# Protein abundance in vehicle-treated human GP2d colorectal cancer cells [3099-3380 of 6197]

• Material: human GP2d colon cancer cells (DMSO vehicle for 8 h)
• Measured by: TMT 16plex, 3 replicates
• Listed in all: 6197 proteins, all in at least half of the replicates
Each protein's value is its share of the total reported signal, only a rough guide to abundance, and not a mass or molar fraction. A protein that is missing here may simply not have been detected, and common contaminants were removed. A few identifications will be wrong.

Rank	Symbol	Abundance (ppm)
3099	OGFOD1	65
3100	OTUD4	65
3101	STX5	65
3102	KNL1	65
3103	DNAJC17	65
3104	NMRAL1	65
3105	WDR77	65
3106	DHX8	65
3107	RAP1A	65
3108	DUS3L	65
3109	PEX14	65
3110	MVD	65
3111	POLB	65
3112	DDX19B	65
3113	SEC61B	65
3114	NELFE	65
3115	NSUN4	65
3116	TUBG1/TUBG2	65
3117	POFUT1	65
3118	HSPA12A	65
3119	WNK1	65
3120	ALDH5A1	65
3121	AKAP8L	65
3122	SNX17	65
3123	EPB41L4B	65
3124	OSBPL2	64
3125	UBE2Z	64
3126	PRIM2	64
3127	GET4	64
3128	THAP12	64
3129	RIC8A	64
3130	SAAL1	64
3131	QRSL1	64
3132	ISY1	64
3133	TMEM14C	64
3134	PRKAB1	64
3135	PPP3R1	64
3136	SHCBP1	64
3137	ZMYND8	64
3138	NF2	64
3139	NECTIN3	64
3140	RWDD4	64
3141	DBN1	64
3142	NF1	64
3143	GAL3ST2	64
3144	BABAM1	64
3145	CAAP1	64
3146	CWC15	64
3147	KNSTRN	63
3148	HPF1	63
3149	PDIA5	63
3150	SULT1B1	63
3151	HDHD3	63
3152	OXSM	63
3153	BRD8	63
3154	PIN4	63
3155	LONP2	63
3156	VANGL1	63
3157	SMN1	63
3158	ORMDL3	63
3159	PDCD4	63
3160	REXO4	63
3161	PPP1R9B	63
3162	RPS6KA5	63
3163	ITPRID2	63
3164	NCK2	63
3165	BCS1L	63
3166	NVL	63
3167	TNPO2	63
3168	LSM14B	63
3169	TAB1	63
3170	AVEN	63
3171	SPG7	63
3172	SAR1B	63
3173	SLC4A7	63
3174	SERF2	63
3175	PAXBP1	63
3176	EXOSC2	63
3177	ABL1	62
3178	MGAT4A	62
3179	NGDN	62
3180	MVK	62
3181	UQCC5	62
3182	POLD2	62
3183	ESS2	62
3184	MAPT	62
3185	DIMT1	62
3186	WDR45B	62
3187	MORC2	62
3188	RMND1	62
3189	BID	62
3190	SCAMP1	62
3191	PTMS	62
3192	BAZ1A	62
3193	CLP1	62
3194	WDR33	62
3195	QRICH1	62
3196	LANCL2	62
3197	LYPLA2	62
3198	DOCK1	62
3199	CHCHD6	62
3200	WDR6	62
3201	ZRANB2	61
3202	AOC1	61
3203	ANAPC4	61
3204	ERBB2	61
3205	AGMAT	61
3206	RPIA	61
3207	NAPG	61
3208	MBD2	61
3209	FGD4	61
3210	CDK6	61
3211	YIPF4	61
3212	CD63	61
3213	RAB4A	61
3214	PEX19	61
3215	TMEM63A	61
3216	TOR1AIP2	61
3217	IL18	61
3218	DNAJA4	61
3219	RASA1	61
3220	LPCAT2	61
3221	MTA3	61
3222	ZFP91	61
3223	MPI	61
3224	SF3B5	61
3225	KAT8	61
3226	CKS1B	61
3227	OSBPL11	61
3228	FBXO6	60
3229	PSPH	60
3230	MRPL30	60
3231	KLF5	60
3232	GUCY2C	60
3233	TSPYL1	60
3234	RRAS2	60
3235	EXOSC3	60
3236	C1orf198	60
3237	TIA1	60
3238	FAM32A	60
3239	MOCOS	60
3240	HMMR	60
3241	SNAP29	60
3242	FN3K	60
3243	SLC25A12	60
3244	OSGEP	60
3245	STK38	60
3246	GTF3C2	60
3247	ZDHHC20	60
3248	PLEKHA6	60
3249	TAOK1	60
3250	COA3	60
3251	GBA1	60
3252	IGF2BP2	60
3253	TRAPPC5	60
3254	GPX7	60
3255	AIP	60
3256	PTDSS1	60
3257	TMEM209	60
3258	RINT1	60
3259	RABGGTA	60
3260	CDC16	60
3261	YIPF3	60
3262	FUCA1	60
3263	CD2BP2	59
3264	FYCO1	59
3265	INTS4	59
3266	TIMELESS	59
3267	PRSS23	59
3268	APOO	59
3269	RNF2	59
3270	ENY2	59
3271	POLE3	59
3272	ACY1	59
3273	ISCA1	59
3274	GNPDA2	59
3275	SUN1	59
3276	TACO1	59
3277	BPHL	59
3278	HMGN3	59
3279	SH3BGRL	59
3280	KIF22	59
3281	UBQLN4	59
3282	POLR2G	59
3283	METTL26	59
3284	NBAS	59
3285	PHF5A	59
3286	IMP4	59
3287	PSMB8	59
3288	DTX3L	59
3289	ECD	59
3290	CNNM3	59
3291	DPF2	59
3292	COX15	59
3293	SENP3	59
3294	DYNLL1	59
3295	DIPK2A	59
3296	TP53I3	59
3297	CFAP20	58
3298	ARRB2	58
3299	POLR1D	58
3300	STK26	58
3301	TMED5	58
3302	AFG2B	58
3303	COX19	58
3304	CNOT7	58
3305	MTIF2	58
3306	NCDN	58
3307	SH2D4A	58
3308	DUSP12	58
3309	PCLAF	58
3310	PTPRJ	58
3311	NPC1	58
3312	MIX23	58
3313	TMA16	58
3314	CHMP2A	58
3315	HARS2	58
3316	STX8	58
3317	STAP2	58
3318	UEVLD	58
3319	MICALL1	58
3320	TCEAL4	58
3321	RAI1	58
3322	DNPH1	58
3323	LRRC57	58
3324	RALGAPB	58
3325	ATP6V1D	58
3326	FYTTD1	58
3327	CNPY3	58
3328	DDAH2	57
3329	KIN	57
3330	RTN4IP1	57
3331	ECHDC1	57
3332	LIPA	57
3333	SERPINB8	57
3334	GCC1	57
3335	GNL3L	57
3336	AKTIP	57
3337	SLC7A1	57
3338	TTC39C	57
3339	RGPD8	57
3340	TERF2IP	57
3341	GTF3C4	57
3342	CCS	57
3343	MAP3K20	57
3344	UBE2J1	57
3345	LPGAT1	57
3346	TUBGCP3	57
3347	CNBP	57
3348	SYNGR2	57
3349	CHEK2	57
3350	MT-CO1	57
3351	NDUFA3	57
3352	RAB22A	57
3353	C8orf33	57
3354	PLIN4	57
3355	NFYC	57
3356	PALS1	57
3357	AKAP13	57
3358	CRELD2	57
3359	TTC39B	56
3360	ELMO3	56
3361	WDR55	56
3362	RHOC	56
3363	MARCKS	56
3364	TASOR	56
3365	TAF10	56
3366	TRIP6	56
3367	KANK1	56
3368	ATAD3B	56
3369	RABGGTB	56
3370	NEK9	56
3371	SCO1	56
3372	ARHGAP27	56
3373	AKR7A3	56
3374	LAMTOR3	56
3375	COQ8A	56
3376	NECAP2	56
3377	MRPL2	56
3378	NOSTRIN	56
3379	TAP2	56
3380	SUMF2	56